Title: BAS1 2-Cys peroxiredoxin BAS1, chloroplastic, Arabidopsis thaliana

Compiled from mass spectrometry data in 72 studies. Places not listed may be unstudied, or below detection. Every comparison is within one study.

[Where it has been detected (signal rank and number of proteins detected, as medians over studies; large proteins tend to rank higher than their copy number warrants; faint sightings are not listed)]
  shoot	#55 of 4100 (6 studies, 28 to 150)
  leaf epidermis (Arabidopsis thaliana with Fusarium graminearum)	#87 of 3600 (1 study)
  seedling	#100 of 3800 (19 studies, middle half 72 to 190)
  whole plant	#110 of 4600 (5 studies, 100 to 360)
  leaf	#89 of 2300 (16 studies, middle half 64 to 130)
  leaf epidermis	#130 of 3700 (1 study)
  seed	#110 of 1400 (3 studies, 98 to 150)
  rosette	#140 of 2500 (5 studies, 47 to 160)
  seedling (Arabidopsis thaliana with Actinacidiphila cocklensis)	#150 of 2400 (1 study)
  seedling (Arabidopsis thaliana with Actinacidiphila bryophytorum)	#160 of 2400 (1 study)
  dry seed	#280 of 2800 (1 study)
  root	#610 of 4800 (7 studies, 290 to 1200)
  cell suspension culture	#610 of 4800 (1 study)
  leaf trichomes	#320 of 940 (1 study)
  mature pollen	#1100 of 3700 (1 study)
  cultured cells	#1200 of 3500 (3 studies, 260 to 1300)

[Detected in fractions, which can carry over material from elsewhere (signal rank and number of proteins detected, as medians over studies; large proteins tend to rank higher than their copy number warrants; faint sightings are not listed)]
  leaf apoplast, apoplastic fluid	#16 of 1800 (1 study)
  leaf apoplast, apoplastic fluid (Arabidopsis thaliana with Albugo laibachii)	#45 of 2000 (1 study)
  leaf, cell wall	#65 of 2300 (1 study)
  leaf apoplast, apoplastic fluid (Arabidopsis thaliana with Albugo candida)	#62 of 2000 (1 study)
  leaf, ammonium sulfate fraction	#81 of 1300 (1 study)
  leaf, apoplastic fluid	#94 of 1300 (1 study)
  leaf, chloroplasts	#100 of 1400 (1 study)
  cell suspension culture, soluble fraction	#310 of 6000 (1 study)
  hypocotyl, cytosol	#220 of 2900 (1 study)
  leaf, membranes	#250 of 2600 (1 study)
  leaf, soluble fraction	#230 of 2000 (2 studies, 93 to 370)
  hypocotyl, membranes	#170 of 910 (1 study)
  cotyledon, soluble fraction	#240 of 1800 (1 study)
  shoot, thylakoids	#300 of 2600 (1 study)

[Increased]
  KEA3.2-GFP expression vs kea3-1 mutant [BN-PAGE band 2 of solubilized thylakoid membranes from Arabidopsis thaliana leaves]: quantified only in KEA3.2-GFP in kea3-1 (n=3)
  72 h vs 48 h after imbibition [seeds of Arabidopsis thaliana Col-0]: 1.8-fold (n=3)
  24 h white light vs 0 h (etiolated) [whole seedlings of Arabidopsis thaliana Col-0 grown 3 days in the dark]: 2.2-fold (n=3)
  48 h white light vs 0 h (etiolated) [whole seedlings of Arabidopsis thaliana Col-0 grown 3 days in the dark]: 2.7-fold (n=3)
  72 h white light vs 0 h (etiolated) [whole seedlings of Arabidopsis thaliana Col-0 grown 3 days in the dark]: 3.2-fold (n=3)
  96 h white light vs 0 h (etiolated) [whole seedlings of Arabidopsis thaliana Col-0 grown 3 days in the dark]: 3.2-fold (n=3)
  chs5 mutant vs Col-0 wild type, both mock-inoculated [axenic Arabidopsis thaliana seedlings grown in vitro for 24 days]: 1.5-fold (n=3)
  light-grown vs dark-grown [Arabidopsis thaliana cell suspension cultures]: 1.8-fold (n=4)
  carbon starvation vs control with carbon [Arabidopsis thaliana Col-0 plants]: 1.8-fold (n=4)

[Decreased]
  phosphate vs phosphate-starved [Arabidopsis thaliana suspension cell cultures]: 1.6-fold (n=4)
  G. diazotrophicus PAL5 volatiles (21 days) vs no volatiles [roots of Arabidopsis thaliana seedlings]: 3.2-fold (n=3)
  26 h vs 6 h after imbibition [seeds of Arabidopsis thaliana Col-0]: 1.8-fold (n=3)
  150 mM NaCl for 2 days vs untreated, in Col-0 [seedlings of Arabidopsis thaliana Col-0]: 1.7-fold (n=3)
  lincomycin vs untreated, in Col-0 [6-day-old Arabidopsis thaliana Col-0 seedlings]: 3.1-fold (n=3)
  lincomycin vs untreated, in gun1-102 mutant [6-day-old Arabidopsis thaliana gun1-102 mutant seedlings]: 2.6-fold (n=3)
  proUBQ10::sfGFP-MfnG (OMY-producing) vs wild type [shoots of 14-day-old Arabidopsis thaliana seedlings grown on MS Gelzan plates]: 1.5-fold (n=3)

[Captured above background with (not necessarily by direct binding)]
  K48-linked tetraubiquitin pull-down vs monoubiquitin [pull-downs from leaves of four-week-old Arabidopsis thaliana plants 24 h after spraying with 0.5 mM salicylic acid]: 2.4-fold (n=3)